# rplK (50S ribosomal protein L11), Vibrio parahaemolyticus

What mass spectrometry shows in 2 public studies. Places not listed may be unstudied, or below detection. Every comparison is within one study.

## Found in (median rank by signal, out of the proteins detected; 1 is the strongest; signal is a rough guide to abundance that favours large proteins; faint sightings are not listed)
- biofilm; no. 35 of 1600 (1 study)
- cultured cells; no. 49 of 2200 (1 study)

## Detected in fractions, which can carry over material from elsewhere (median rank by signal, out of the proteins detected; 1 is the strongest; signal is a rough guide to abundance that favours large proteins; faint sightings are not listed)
- cultured cells, culture medium; no. 200 of 790 (1 study)